## Proteome of wild-type Pseudomonas putida KT2440 grown on glucose minimal medium (1 to 376 of 1880)

Wild-type Pseudomonas putida KT2440, a soil bacterium widely used as a chassis for bioproduction, was adapted to M9 minimal medium with glucose as the sole carbon source. Cells were harvested in exponential growth and their whole-cell proteins were measured by label-free data-independent acquisition mass spectrometry. This strain is the unmodified reference for the engineered and acetate-tolerized strains in the same study.

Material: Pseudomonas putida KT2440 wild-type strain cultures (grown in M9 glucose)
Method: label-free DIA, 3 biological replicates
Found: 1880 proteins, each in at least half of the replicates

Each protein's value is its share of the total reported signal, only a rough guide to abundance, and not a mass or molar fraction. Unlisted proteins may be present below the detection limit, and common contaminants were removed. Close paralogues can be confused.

Elongation factor Tu-B (tufB); 34000 ppm
Elongation factor G 1 (fusA); 14000 ppm
Chaperonin GroEL (groEL); 13000 ppm
30S ribosomal protein S1 (rpsA); 10000 ppm
Chaperone protein DnaK (dnaK); 9700 ppm
DNA-directed RNA polymerase subunit beta' (rpoC); 9500 ppm
ATP synthase subunit beta (atpD); 9200 ppm
ATP synthase subunit alpha (atpA); 9100 ppm
Isocitrate dehydrogenase, NADP-dependent, monomeric-type (PP_4012); 8800 ppm
DNA-directed RNA polymerase subunit beta (rpoB); 8800 ppm
Pyruvate dehydrogenase E1 component (aceE); 8100 ppm
Elongation factor Ts (tsf); 8000 ppm
Succinate--CoA ligase [ADP-forming] subunit beta (sucC); 7900 ppm
Large ribosomal subunit protein uL5 (rplE); 7500 ppm
Large ribosomal subunit protein uL1 (rplA); 7300 ppm
Large ribosomal subunit protein uL2 (rplB); 7100 ppm
Large ribosomal subunit protein uL3 (rplC); 6400 ppm
Small ribosomal subunit protein uS4 (rpsD); 6200 ppm
Aconitate hydratase B (acnB); 6000 ppm
Small ribosomal subunit protein uS8 (rpsH); 5700 ppm
Small ribosomal subunit protein uS2 (rpsB); 5600 ppm
Antioxidant, AhpC/Tsa family (PP_1084); 5600 ppm
Succinyl-CoA ligase (sucD); 5200 ppm
Chaperone protein HtpG (htpG); 5100 ppm
Large ribosomal subunit protein bL9 (rplI); 5000 ppm
Small ribosomal subunit protein uS7 (rpsG); 5000 ppm
Trigger factor (tig); 5000 ppm
Dihydrolipoyl dehydrogenase (lpdG); 4900 ppm
Ketol-acid reductoisomerase (NADP(+)) (ilvC); 4800 ppm
Oxaloacetate decarboxylase, alpha subunit (oadA); 4800 ppm
Large ribosomal subunit protein uL10 (rplJ); 4800 ppm
Arginine deiminase (arcA); 4700 ppm
Small ribosomal subunit protein uS10 (rpsJ); 4700 ppm
Malic enzyme (maeB); 4700 ppm
Carbamoyl phosphate synthase large chain (carB); 4600 ppm
Polyribonucleotide nucleotidyltransferase (pnp); 4500 ppm
Dihydrolipoyllysine-residue succinyltransferase component of 2-oxoglutarate dehydrogenase complex (kgdB); 4500 ppm
2-oxoglutarate dehydrogenase, E1 component (kgdA); 4500 ppm
Glutamate synthase, large subunit (gltB); 4200 ppm
Small ribosomal subunit protein uS3 (rpsC); 4200 ppm
Large ribosomal subunit protein bL25 (rplY); 4200 ppm
DNA-directed RNA polymerase subunit alpha (rpoA); 4100 ppm
Large ribosomal subunit protein bL12 (rplL); 4100 ppm
Phosphoribosylformylglycinamidine synthase (purL); 3900 ppm
Sugar ABC transporter, periplasmic sugar-binding protein (PP_1015); 3800 ppm
Large ribosomal subunit protein uL16 (rplP); 3700 ppm
Glutamine synthetase (glnA); 3700 ppm
Glyceraldehyde-3-phosphate dehydrogenase (gap-2); 3600 ppm
Small ribosomal subunit protein uS5 (rpsE); 3600 ppm
Small ribosomal subunit protein uS9 (rpsI); 3600 ppm
Large ribosomal subunit protein uL4 (rplD); 3500 ppm
Acetyltransferase component of pyruvate dehydrogenase complex (aceF); 3500 ppm
Small ribosomal subunit protein bS6 (rpsF); 3500 ppm
Large ribosomal subunit protein uL11 (rplK); 3300 ppm
Large ribosomal subunit protein uL15 (rplO); 3300 ppm
Flagellin (fliC); 3300 ppm
Glyceraldehyde-3-phosphate dehydrogenase (gap-1); 3300 ppm
Phosphoenolpyruvate synthase (ppsA); 3300 ppm
Ribonuclease E (rne); 3300 ppm
Large ribosomal subunit protein bL21 (rplU); 3300 ppm
Chaperone protein ClpB (clpB); 3200 ppm
Large ribosomal subunit protein bL19 (rplS); 3200 ppm
Large ribosomal subunit protein uL13 (rplM); 3200 ppm
2-dehydro-3-deoxyphosphogluconate aldolase/4-hydroxy-2-oxoglutarate aldolase (eda); 3100 ppm
Acetyl-CoA carboxylase, biotin carboxylase (accC-2); 3100 ppm
Ribonucleoside-diphosphate reductase (nrdA); 3100 ppm
Argininosuccinate synthase (argG); 3000 ppm
Translation initiation factor IF-2 (infB); 2900 ppm
S-adenosylmethionine synthase (metK); 2900 ppm
Aspartate--tRNA(Asp/Asn) ligase (aspS); 2800 ppm
Small ribosomal subunit protein uS11 (rpsK); 2800 ppm
6-phosphogluconolactonase (pgl); 2700 ppm
Aromatic-amino-acid aminotransferase (tyrB-1); 2700 ppm
Valine--tRNA ligase (valS); 2700 ppm
Transcription termination/antitermination protein NusA (nusA); 2600 ppm
Large ribosomal subunit protein uL6 (rplF); 2600 ppm
ATP-dependent RNA helicase RhlE (rhlE); 2600 ppm
Pyrroline-5-carboxylate reductase (proC-1); 2600 ppm
Serine hydroxymethyltransferase 2 (glyA2); 2600 ppm
Outer membrane protein OprF (oprF); 2600 ppm
Pyruvate kinase (pykA); 2600 ppm
Sulphite reductase hemoprotein, beta subunit (cysI); 2600 ppm
Large ribosomal subunit protein uL14 (rplN); 2600 ppm
6-phosphogluconate dehydratase (edd); 2500 ppm
Succinate dehydrogenase flavoprotein subunit (sdhA); 2400 ppm
Alcohol dehydrogenase, zinc-containing (PP_3839); 2400 ppm
Conserved domain protein (PP_3784); 2400 ppm
ATP-dependent RNA helicase DeaD (deaD); 2400 ppm
Ornithine carbamoyltransferase, catabolic (arcB); 2400 ppm
Adenylosuccinate lyase (purB); 2400 ppm
Tryptophan synthase beta chain (trpB); 2400 ppm
Citrate synthase (gltA); 2300 ppm
Large ribosomal subunit protein uL24 (rplX); 2300 ppm
Aspartate kinase (PP_4473); 2300 ppm
GMP synthase [glutamine-hydrolyzing] (guaA); 2300 ppm
Lysine--tRNA ligase (lysS); 2300 ppm
Leucine--tRNA ligase (leuS); 2300 ppm
Peptidoglycan-associated lipoprotein (pal); 2300 ppm
D-3-phosphoglycerate dehydrogenase (serA); 2300 ppm
Large ribosomal subunit protein uL22 (rplV); 2300 ppm
Small ribosomal subunit protein uS19 (rpsS); 2300 ppm
ATP synthase subunit b (atpF); 2300 ppm
GTP-binding protein TypA/BipA (PP_5044); 2300 ppm
Glycosyl transferase, putative (PP_1786); 2200 ppm
Transcription termination factor Rho (rho); 2200 ppm
Dihydroxy-acid dehydratase (ilvD); 2100 ppm
Small ribosomal subunit protein bS21 (rpsU); 2100 ppm
Enolase (eno); 2100 ppm
Outer membrane lipoprotein OprI (oprI); 2100 ppm
Co-chaperonin GroES (groES); 2100 ppm
Small ribosomal subunit protein uS17 (rpsQ); 2100 ppm
Nucleoside diphosphate kinase (ndk); 2000 ppm
Fumarate hydratase, class I (PP_0897); 2000 ppm
2-isopropylmalate synthase (leuA); 2000 ppm
Sulfate adenylyltransferase subunit 1 (cysNC); 1900 ppm
Isoleucine--tRNA ligase (ileS); 1900 ppm
Imelysin-like domain-containing protein (PP_0913); 1900 ppm
Electron transfer flavoprotein, beta subunit (PP_4202); 1900 ppm
Alanine--tRNA ligase (alaS); 1900 ppm
ATP synthase gamma chain (atpG); 1900 ppm
Acyl carrier protein (acpP); 1900 ppm
Ferredoxin--NADP reductase (fpr); 1900 ppm
Small ribosomal subunit protein bS16 (rpsP); 1900 ppm
Sarcosine oxidase, putative (PP_3775); 1900 ppm
Bifunctional purine biosynthesis protein PurH (purH); 1900 ppm
Sugar ABC transporter, ATP-binding subunit (PP_1018); 1800 ppm
NADH-quinone oxidoreductase subunit G (nuoG); 1800 ppm
Ribose-phosphate pyrophosphokinase (prs); 1800 ppm
Glucose-6-phosphate 1-dehydrogenase (zwf-1); 1800 ppm
Adenylosuccinate synthetase (purA); 1800 ppm
DNA gyrase subunit A (gyrA); 1800 ppm
Cold shock protein CspA (cspA-2); 1800 ppm
Small ribosomal subunit protein uS13 (rpsM); 1800 ppm
Large ribosomal subunit protein uL23 (rplW); 1800 ppm
ABC transporter, ATP-binding protein (PP_0674); 1800 ppm
Acetolactate synthase (ilvB); 1800 ppm
GDP-mannose 4,6-dehydratase (gmd); 1800 ppm
Large ribosomal subunit protein bL20 (rplT); 1800 ppm
Acetyl-CoA carboxylase, biotin carboxylase (accC-1); 1700 ppm
2-ketogluconate 6-phosphate reductase (kguD); 1700 ppm
Electron transfer flavoprotein, alpha subunit (PP_4201); 1700 ppm
CTP synthase (pyrG); 1700 ppm
DNA-binding protein HU-beta (hupB); 1700 ppm
Agglutination protein (tolC); 1700 ppm
Fructose-1,6-bisphosphate aldolase (fda); 1700 ppm
NADH-quinone oxidoreductase subunit C/D (nuoC); 1700 ppm
Glycine--tRNA ligase beta subunit (glyS); 1700 ppm
Branched-chain-amino-acid aminotransferase (ilvE); 1600 ppm
3-isopropylmalate dehydrogenase (leuB); 1600 ppm
ATP-dependent Clp protease ATP-binding subunit ClpX (clpX); 1600 ppm
Porin B (oprB-1); 1600 ppm
Large ribosomal subunit protein bL27 (rpmA); 1600 ppm
Oxygen-independent Coproporphyrinogen III oxidase family protein (PP_3781); 1600 ppm
Lon protease (lon-2); 1600 ppm
Large ribosomal subunit protein uL29 (rpmC); 1600 ppm
Phenylalanine--tRNA ligase beta subunit (pheT); 1600 ppm
Proline--tRNA ligase (proS); 1600 ppm
Elongation factor P (efp); 1600 ppm
Translation initiation factor IF-3 (infC); 1500 ppm
Saccharopine dehydrogenase (PP_2928); 1500 ppm
Transcriptional regulator MvaT, P16 subunit (PP_1366); 1500 ppm
UDP-N-acetylglucosamine 1-carboxyvinyltransferase (murA); 1500 ppm
Protein translocase subunit SecA (secA); 1500 ppm
Large ribosomal subunit protein bL28 (rpmB); 1500 ppm
Large ribosomal subunit protein uL18 (rplR); 1500 ppm
NAD-specific glutamate dehydrogenase (PP_2080); 1500 ppm
Phosphomethylpyrimidine synthase (thiC); 1500 ppm
Small ribosomal subunit protein uS12 (rpsL); 1500 ppm
Histidinol dehydrogenase (hisD); 1500 ppm
Putrescine ABC transporter, periplasmic putrescine-binding protein (potF-2); 1500 ppm
Glutamate synthase, small subunit (gltD); 1500 ppm
DNA gyrase subunit B (gyrB); 1400 ppm
Methionine--tRNA ligase (metG); 1400 ppm
Oligopeptidase A (prlC); 1400 ppm
Elongation factor Tu-A (tufA); 1400 ppm
Universal stress protein family (PP_2648); 1400 ppm
Cell division protein FtsZ (ftsZ); 1400 ppm
Large ribosomal subunit protein bL17 (rplQ); 1400 ppm
DNA-binding protein HU, form N (hupN); 1400 ppm
Superoxide dismutase [Fe] (sodB); 1400 ppm
Cysteine desulfurase IscS (iscS); 1400 ppm
RNA polymerase sigma factor RpoD (rpoD); 1400 ppm
Syringomycin biosynthesis enzyme 2 (PP_3783); 1400 ppm
Catalase-peroxidase (katG); 1400 ppm
Phosphoglycerate kinase (pgk); 1400 ppm
Argininosuccinate lyase (argH); 1400 ppm
ATP-dependent protease ATPase subunit HslU (hslU); 1400 ppm
Transketolase (tktA); 1300 ppm
Inosine-5'-monophosphate dehydrogenase (guaB); 1300 ppm
3-isopropylmalate dehydratase large subunit (leuC); 1300 ppm
Methyltransferase domain-containing protein (PP_3777); 1300 ppm
Threonine synthase (thrC); 1300 ppm
Succinate dehydrogenase, iron-sulfur protein (sdhB); 1300 ppm
Alkyl hydroperoxide reductase, C subunit (ahpC); 1300 ppm
Small ribosomal subunit protein bS18 (rpsR); 1300 ppm
Aminopeptidase N (pepN); 1300 ppm
Carbonic anhydrase (cynT); 1300 ppm
Arginine--tRNA ligase (argS); 1300 ppm
2,3,4,5-tetrahydropyridine-2,6-dicarboxylate N-succinyltransferase (dapD); 1300 ppm
Aromatic-amino-acid aminotransferase (tyrB-2); 1300 ppm
Phosphoribosylformylglycinamidine cyclo-ligase (purM); 1200 ppm
3-oxoacyl-(Acyl-carrier-protein) synthase I (fabB); 1200 ppm
2,3-bisphosphoglycerate-independent phosphoglycerate mutase (gpmI); 1200 ppm
Cold-shock domain family protein (PP_1099); 1200 ppm
5-aminovalerate aminotransferase DavT (davT); 1200 ppm
Adenylate kinase (adk); 1200 ppm
Aldolase/synthase, putative (PP_1791); 1200 ppm
Small ribosomal subunit protein uS14 (rpsN); 1200 ppm
Glutarate-semialdehyde dehydrogenase (davD); 1200 ppm
Protein translocase subunit SecD (secD); 1200 ppm
Glucose-6-phosphate isomerase 2 (pgi2); 1200 ppm
Extragenic suppressor protein SuhB (suhB); 1200 ppm
ATP-dependent zinc metalloprotease FtsH (ftsH); 1200 ppm
Tol-Pal system protein TolB (tolB); 1200 ppm
Carbamoyl phosphate synthase small chain (carA); 1200 ppm
Ribosome-recycling factor (frr); 1200 ppm
Peptidyl-prolyl cis-trans isomerase (ppiB); 1200 ppm
Probable cytosol aminopeptidase (pepA); 1100 ppm
Small ribosomal subunit protein bS20 (rpsT); 1100 ppm
4-hydroxy-tetrahydrodipicolinate reductase (dapB); 1100 ppm
Cold-shock domain family protein (PP_0985); 1100 ppm
Helicase HerA central domain-containing protein (PP_4448); 1100 ppm
Threonine--tRNA ligase (thrS); 1100 ppm
RNA polymerase-associated protein RapA (rapA); 1100 ppm
Amidophosphoribosyltransferase (purF); 1100 ppm
Protein GrpE (grpE); 1100 ppm
Aldehyde dehydrogenase family protein (PP_0545); 1100 ppm
Protein kinase (PP_0397); 1100 ppm
6,7-dimethyl-8-ribityllumazine synthase (ribH); 1100 ppm
ATP-dependent Clp protease, ATP-binding subunit ClpA (clpA); 1100 ppm
Aspartate-semialdehyde dehydrogenase (asd); 1100 ppm
Probable malate:quinone oxidoreductase 1 (mqo1); 1100 ppm
Cell division protein ftsA (ftsA); 1100 ppm
Surface adhesion protein, putative (PP_0168); 1100 ppm
Enoyl-[acyl-carrier-protein] reductase [NADH] (fabV); 1100 ppm
Porin E (oprE); 1100 ppm
Rod shape-determining protein MreB (mreB); 1100 ppm
Anthranilate synthase, component I (trpE); 1100 ppm
Gluconokinase (gnuK); 1100 ppm
Decarboxylase family protein (PP_3662); 1100 ppm
Glutamate--tRNA ligase (gltX); 1000 ppm
Serine--tRNA ligase (serS); 1000 ppm
Beta sliding clamp (dnaN); 1000 ppm
3-isopropylmalate dehydratase small subunit (leuD); 1000 ppm
Acetyl-coenzyme A synthetase 1 (acsA1); 1000 ppm
Phosphoribosylaminoimidazole-succinocarboxamide synthase (purC); 1000 ppm
Glyceraldehyde-3-phosphate dehydrogenase, putative (PP_3443); 1000 ppm
Amino acid ABC transporter, periplasmic amino acid-binding protein (PP_1071); 1000 ppm
ATP-dependent protease, putative (PP_0680); 1000 ppm
Protein OrfX2/OrfX3/P47 domain-containing protein (PP_2006); 1000 ppm
Epimerase KguE, putative (PP_3379); 1000 ppm
Tryptophan synthase alpha chain (trpA); 1000 ppm
Lipoprotein, putative (PP_1325); 990 ppm
Mannosyltransferase, putative (PP_1780); 990 ppm
D-alanyl-D-alanine carboxypeptidase (dacA); 990 ppm
Lipoprotein, putative (PP_1238); 980 ppm
Tail-specific protease prc (prc); 960 ppm
Branched-chain amino acid ABC transporter, periplasmic amino acid-binding protein (braC); 960 ppm
Polyphosphate kinase (ppk); 930 ppm
Outer membrane protein assembly factor BamB (bamB); 930 ppm
1-(5-phosphoribosyl)-5-[(5-phosphoribosylamino)methylideneamino] imidazole-4-carboxamide isomerase (hisA); 900 ppm
Cytochrome o ubiquinol oxidase, subunit II (cyoA); 900 ppm
Glutamine--tRNA ligase (glnS); 900 ppm
Acetylornithine aminotransferase (argD); 900 ppm
Probable efflux pump membrane transporter TtgB (ttgB); 890 ppm
DNA-binding stress protein, putative (PP_1210); 880 ppm
Inorganic pyrophosphatase (ppa); 880 ppm
dTDP-glucose 4,6-dehydratase (rmlB); 870 ppm
3-phosphoshikimate 1-carboxyvinyltransferase (PP_1770); 870 ppm
Ribonuclease R (vacB); 870 ppm
Acetolactate synthase, catabolic, putative (PP_1157); 870 ppm
DNA topoisomerase 1 (topA); 870 ppm
Peptidylprolyl isomerase (PP_2304); 850 ppm
Recombination-associated protein RdgC (rdgC); 850 ppm
Homoserine dehydrogenase (hom); 850 ppm
Phosphoglucomutase, alpha-D-glucose phosphate-specific (PP_3578); 840 ppm
N-acetyl-gamma-glutamyl-phosphate reductase 1 (argC1); 840 ppm
Large ribosomal subunit protein bL32 (rpmF); 840 ppm
Phosphoserine phosphatase (serB); 830 ppm
Probable thiol peroxidase (tpx); 830 ppm
NADH dehydrogenase I, F subunit (nuoF); 820 ppm
Type VI secretion system effector, Hcp1 family (PP_3089); 820 ppm
Dihydroorotase (pyrC); 820 ppm
Formate-dependent phosphoribosylglycinamide formyltransferase (purT); 810 ppm
Acetyl-coenzyme A carboxylase carboxyl transferase subunit beta (accD); 810 ppm
Thioredoxin (trx-2); 810 ppm
Histidine--tRNA ligase (hisS); 810 ppm
Tyrosine--tRNA ligase (tyrS); 810 ppm
Phosphoribosylamine--glycine ligase (purD); 800 ppm
Ribonucleoside-diphosphate reductase subunit beta (nrdB); 800 ppm
Porin D (oprD); 800 ppm
Histidinol-phosphate aminotransferase (hisC); 800 ppm
Glutamate-1-semialdehyde 2,1-aminomutase (hemL); 790 ppm
Aminoglycoside phosphotransferase domain-containing protein (PP_4684); 790 ppm
Uncharacterized protein (PP_3785); 790 ppm
Acetyl-CoA hydrolase/transferase family protein (PP_0154); 780 ppm
Nitrogen regulatory protein P-II (PP_5234); 780 ppm
Uracil phosphoribosyltransferase (upp); 780 ppm
Acetolactate synthase, small subunit (ilvN); 780 ppm
Acetyl-coenzyme A carboxylase carboxyl transferase subunit alpha (accA); 780 ppm
LPS-assembly lipoprotein LptE (lptE); 770 ppm
Outer membrane protein OprE3 (oprQ); 770 ppm
Tryptophan--tRNA ligase (trpS); 770 ppm
3-oxoacyl-(Acyl-carrier-protein) reductase (fabG); 770 ppm
Phospho-2-dehydro-3-deoxyheptonate aldolase (aroF-1); 770 ppm
Outer membrane protein assembly factor BamA (bamA); 770 ppm
Ornithine decarboxylase, putative (PP_0864); 760 ppm
Non-ribosomal peptide synthetase domain protein, putative (PP_4220); 760 ppm
Bifunctional protein GlmU (glmU); 760 ppm
Cysteine ABC transporter, periplasmic cysteine-binding protein, putative (PP_0227); 760 ppm
Site-determining protein (minD); 760 ppm
4-hydroxy-3-methylbut-2-en-1-yl diphosphate synthase (flavodoxin) (ispG); 760 ppm
Glutamyl-tRNA(Gln) amidotransferase subunit A (gatA); 750 ppm
Basic amino acid ABC transporter, periplasmic basic amino acid-binding protein (PP_4486); 750 ppm
PmbA protein (pmbA); 750 ppm
GTP pyrophosphokinase (relA); 740 ppm
S1 RNA binding domain protein (PP_0245); 740 ppm
Octylprenyl diphosphate synthase (ispB); 740 ppm
Sulfate adenylyltransferase subunit 2 (cysD); 740 ppm
5-methyltetrahydrofolate--homocysteine methyltransferase (metH); 740 ppm
Glucose-1-phosphate thymidylyltransferase (rmlA); 740 ppm
Aspartate carbamoyltransferase catalytic subunit (pyrB); 730 ppm
Acetylglutamate kinase (argB); 730 ppm
ATP synthase subunit delta (atpH); 730 ppm
Methylenetetrahydrofolate reductase (metF); 730 ppm
Methyl-accepting chemotaxis protein McpQ (mcpQ); 720 ppm
Xenobiotic reductase, putative (PP_1478); 720 ppm
UDP-3-O-acyl-N-acetylglucosamine deacetylase (lpxC); 720 ppm
Heavy metal translocating P-type ATPase (PP_0586); 710 ppm
N(4)-bis(aminopropyl)spermidine synthase C-terminal domain-containing protein (PP_5395); 710 ppm
Protein translocase subunit SecY (secY); 710 ppm
4-hydroxy-tetrahydrodipicolinate synthase (dapA); 710 ppm
Transcription termination/antitermination protein NusG (nusG); 700 ppm
ATP phosphoribosyltransferase (hisG); 700 ppm
Mannose-6-phosphate isomerase/mannose-1-phosphate guanylyltransferase (PP_1776); 700 ppm
Carbamoyltransferase, NodU family (PP_4944); 690 ppm
Protein RecA (recA); 690 ppm
ATP phosphoribosyltransferase regulatory subunit (hisZ); 690 ppm
Phosphoserine aminotransferase (serC); 690 ppm
Cysteine--tRNA ligase (cysS); 680 ppm
Chaperone-associated ATPase, putative (PP_3095); 680 ppm
Cysteine synthase (cysK); 680 ppm
Chaperone SurA (surA); 680 ppm
Chaperone protein DnaJ (dnaJ); 680 ppm
Protein-export protein SecB (secB); 670 ppm
Aminotransferase, class I (PP_0817); 670 ppm
Small ribosomal subunit protein uS15 (rpsO); 670 ppm
Acetyl-CoA carboxylase, biotin carboxyl carrier protein (accB); 660 ppm
Aminotransferase (PP_3786); 660 ppm
Phenylalanine--tRNA ligase alpha subunit (pheS); 660 ppm
Conserved domain protein (PP_1246); 660 ppm
Protein HflC (hflC); 660 ppm
Peptidyl-prolyl cis-trans isomerase (fklB-2); 660 ppm
Ribosome-binding ATPase YchF (ychF); 660 ppm
dTDP-4-dehydrorhamnose 3,5-epimerase (rmlC); 660 ppm
Outer membrane protein OmpH (ompH); 660 ppm
Endoribonuclease (PP_5303); 650 ppm
Dienelactone hydrolase family protein (PP_4178); 650 ppm
2-ketogluconate kinase (kguK); 640 ppm
Coproporphyrinogen-III oxidase (hemN); 640 ppm
Peptidyl-prolyl cis-trans isomerase (fklB-1); 640 ppm
AsmA domain-containing protein (PP_0287); 640 ppm
Ribosome hibernation promoting factor (hpf); 640 ppm
DNA polymerase I (polA); 630 ppm
Electron transfer flavoprotein-ubiquinone oxidoreductase, putative (PP_4203); 630 ppm
Phosphoglucosamine mutase (glmM); 630 ppm
Thioredoxin reductase (trxB); 630 ppm
Bifunctional protein FolD 2 (folD2); 630 ppm
Aspartyl/glutamyl-tRNA(Asn/Gln) amidotransferase subunit B (gatB); 630 ppm
Phosphopantetheine adenylyltransferase (coaD); 620 ppm
Glutamate dehydrogenase (gdhA); 620 ppm
Malate synthase G (glcB); 610 ppm
Probable malate:quinone oxidoreductase 2 (mqo2); 610 ppm
Lon protease (lon-1); 610 ppm
UTP--glucose-1-phosphate uridylyltransferase (galU); 610 ppm
Glucans biosynthesis protein G (opgG); 610 ppm

Translation elongation factors, chaperones (GroEL, DnaK, HtpG), RNA polymerase and ribosomal proteins lead the list, followed by TCA cycle enzymes such as NADP-dependent isocitrate dehydrogenase, aconitase B, succinyl-CoA ligase and 2-oxoglutarate dehydrogenase. A periplasmic sugar-binding protein of an ABC transporter (PP_1015), part of glucose uptake, ranks among the more abundant proteins.